Title: VTC3, Vacuolar transporter chaperone 3 complex subunit 3 in Saccharomyces cerevisiae

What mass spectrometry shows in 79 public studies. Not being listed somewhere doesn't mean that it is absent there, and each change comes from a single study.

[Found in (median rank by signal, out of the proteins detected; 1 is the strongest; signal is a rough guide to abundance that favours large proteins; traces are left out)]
cultured cells	no. 710 of 3400 (62 studies, middle half 470 to 1400)
meiotic cells	no. 640 of 2600 (1 study)

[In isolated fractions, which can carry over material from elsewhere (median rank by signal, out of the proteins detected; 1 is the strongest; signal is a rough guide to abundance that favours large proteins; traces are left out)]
cultured cells, vacuolar membrane	no. 20 of 2600 (1 study)
cultured cells, carbonate-washed membranes	no. 31 of 2900 (1 study)
cultured cells, ER membranes, Elo3 immunoisolation	no. 31 of 2100 (1 study)
cultured cells, vacuoles	no. 39 of 1600 (4 studies, 24 to 240)
cultured cells, crude membranes	no. 140 of 3500 (1 study)
cultured cells, ER membranes, Rtn1 immunoisolation	no. 170 of 1600 (1 study)
cultured cells, chromatin	no. 550 of 4600 (1 study)
cultured cells, mitochondria	no. 550 of 3000 (1 study)
cultured cells, nucleus	no. 600 of 3400 (1 study)
cultured cells, 6,000 g pellet	no. 740 of 4000 (1 study)
cultured cells, insoluble fraction	no. 820 of 3300 (1 study)

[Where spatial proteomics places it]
vacuole	yeast cells

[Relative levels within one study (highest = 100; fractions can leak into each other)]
fractions of cultured cells: carbonate-washed membranes 100, ER membranes, Rtn1 immunoisolation 87, crude membranes 41, whole 17
fractions of cultured cells: 100 kDa filter retentate 100, 30 kDa filter retentate 18, 50 kDa filter retentate 14
fractions of cultured cells: 6,000 g pellet 100, 3,000 g pellet 52, 1,000 g pellet 40, 12,000 g pellet 39, down to 24,000 g pellet 9

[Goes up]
wild-type Saccharomyces cerevisiae cells grown in SCD medium | tunicamycin (4 h) vs untreated | 3.1-fold (n=4)
wild-type Saccharomyces cerevisiae cells grown in SCD medium | tunicamycin (2 h) vs untreated | 2-fold (n=4)
wild-type Saccharomyces cerevisiae cells grown in SCD medium | rpn4 deletion vs wild type, both untreated | 2.1-fold (n=4)
wild-type Saccharomyces cerevisiae cells grown in SCD medium | tunicamycin (4 h) vs untreated, in rpn4 deletion cells | 1.7-fold (n=4)
soluble fraction of Saccharomyces cerevisiae cultures | 46 °C for 30 min vs 25 °C | 2.4-fold (n=3)
Saccharomyces cerevisiae chemostat cultures at dilution rate 0.2 per hour | nitrogen limitation (C/N 30) vs carbon limitation | 1.8-fold (n=2)
Saccharomyces cerevisiae chemostat cultures at dilution rate 0.2 per hour | nitrogen limitation (C/N 50) vs carbon limitation | 2-fold (n=2)
Saccharomyces cerevisiae anchor-away strain cells | Hsf1 depletion with Msn2/Msn4 deletion vs control strain, at 37 °C for 30 min | 1.6-fold (n=3)
Saccharomyces cerevisiae cells | 2 h recovery vs YPE growth, wild type | 1.6-fold (n=3)
whole-cell homogenate of Saccharomyces cerevisiae (strain SSY122) cells grown in SCD medium | 8 mM DTT (2 h) vs untreated | 4.9-fold (n=3)
whole-cell homogenate of Saccharomyces cerevisiae (strain SSY122) cells grown in SCD medium | 2 ug/ml tunicamycin (3 h) vs untreated | 4.9-fold (n=3)

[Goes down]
BY4741 yeast cells | NatB catalytic subunit (naa20) knockout vs wild type, both in synthetic complete medium at 30 °C | 1.8-fold (n=4)
Saccharomyces cerevisiae cells | UPF3 deletion vs wild type | 1.6-fold (n=4)
exponentially growing Saccharomyces cerevisiae W303 cells in YEPD medium at 25 °C | ubc4 deletion vs wild type | 1.9-fold (n=3)
Saccharomyces cerevisiae W303-derived yeast cells | pho81 deletion vs wild type, both under phosphate starvation | 41-fold (n=3)
Saccharomyces cerevisiae W303-derived yeast cells | atg13 pho81 double deletion vs wild type, both under phosphate starvation | 35-fold (n=3)
Saccharomyces cerevisiae W303-derived yeast cells | atg13 pho81 double deletion vs wild type, both under nitrogen starvation | 3.2-fold (n=3)
clarified lysate of Saccharomyces cerevisiae BY4742 cells from log-phase culture | desiccated and rehydrated soluble fraction vs total lysate | 3.7-fold (n=3)

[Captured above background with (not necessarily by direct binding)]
cobalt-affinity pull-downs from UV-irradiated Saccharomyces cerevisiae W303 cells | His-Hsc82 pull-down vs untagged strain pull-down | quantified only in His-Hsc82 WT (n=3)

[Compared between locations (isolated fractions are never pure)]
Saccharomyces cerevisiae cells expressing Elo3 bait grown in SCD complete medium | Elo3-isolated ER membranes vs whole cell lysate | 11-fold higher (n=3)
Saccharomyces cerevisiae cells expressing Rtn1 bait grown in SCD complete medium | Rtn1-isolated ER membranes vs whole cell lysate | 10-fold higher (n=3)

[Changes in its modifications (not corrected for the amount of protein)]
S187 phosphorylation (Q02725): Saccharomyces cerevisiae wild-type cells grown in synthetic dextrose complete medium | nitrogen starvation vs exponential growth, wild type | 5.5-fold lower (n=6)
S190 phosphorylation (Q02725): Saccharomyces cerevisiae wild-type cells grown in synthetic dextrose complete medium | nitrogen starvation vs exponential growth, wild type | 3.7-fold lower (n=6)
S198 phosphorylation (Q02725): Saccharomyces cerevisiae cells grown in synthetic dextrose complete medium | rim15 deletion vs wild type, both treated with rapamycin for 1 h | 5.5-fold higher (n=3)
S198 phosphorylation (Q02725): Saccharomyces cerevisiae cells grown in synthetic dextrose complete medium | rapamycin for 1 h vs untreated, in npr1 deletion cells | 3.9-fold lower (n=3)
S274 phosphorylation (Q02725): Saccharomyces cerevisiae cells grown in SD medium | heat shock vs exponential growth, both untreated | 2.5-fold higher (n=3)
S577 phosphorylation (Q02725): Saccharomyces cerevisiae wild-type cells grown in synthetic dextrose complete medium | nitrogen starvation vs exponential growth, wild type | 3.8-fold lower (n=6)
S589 phosphorylation (Q02725): Saccharomyces cerevisiae cells grown in synthetic dextrose complete medium | rapamycin for 1 h vs untreated, in npr1 deletion cells | 2.9-fold lower (n=3)
S589 phosphorylation (Q02725): Saccharomyces cerevisiae cells grown in SD medium | 8 days of starvation vs exponential growth, both untreated | quantified only in exponential untreated (n=3)
S589 phosphorylation (Q02725): Saccharomyces cerevisiae cells grown in SD medium | heat shock vs exponential growth, both untreated | 4.7-fold lower (n=3)
S589 phosphorylation (Q02725): Saccharomyces cerevisiae wild-type cells grown in synthetic dextrose complete medium | nitrogen starvation vs exponential growth, wild type | 2.8-fold lower (n=6)
S592 phosphorylation (Q02725): Saccharomyces cerevisiae cells grown in synthetic dextrose complete medium | rapamycin for 1 h vs untreated, in npr1 deletion cells | 1.7-fold lower (n=3)
S592 phosphorylation (Q02725): Saccharomyces cerevisiae cells grown in SD medium | PKA inhibitor vs untreated, in exponential growth | 2.5-fold lower (n=3)
S592 phosphorylation (Q02725): Saccharomyces cerevisiae cells grown in SD medium | 8 days of starvation vs exponential growth, both untreated | quantified only in exponential untreated (n=3)
S592 phosphorylation (Q02725): Saccharomyces cerevisiae cells grown in SD medium | heat shock vs exponential growth, both untreated | 6.4-fold lower (n=3)
S592 phosphorylation (Q02725): Saccharomyces cerevisiae wild-type cells grown in synthetic dextrose complete medium | nitrogen starvation vs exponential growth, wild type | 2-fold lower (n=6)
S621 phosphorylation (Q02725): Saccharomyces cerevisiae BY4741 cells | starvation vs exponential growth | 2.3-fold lower (n=2)
S622 phosphorylation (Q02725): Saccharomyces cerevisiae cells grown in SD medium | 8 days of starvation vs exponential growth, both untreated | 1.9-fold higher (n=3)
S622 phosphorylation (Q02725): Saccharomyces cerevisiae cells grown in SD medium | heat shock vs exponential growth, both untreated | 1.6-fold higher (n=3)
S622 phosphorylation (Q02725): Saccharomyces cerevisiae BY4741 cells | starvation vs exponential growth | 2.8-fold lower (n=2)
T183 phosphorylation (Q02725): Saccharomyces cerevisiae wild-type cells grown in synthetic dextrose complete medium | nitrogen starvation vs exponential growth, wild type | 6-fold lower (n=6)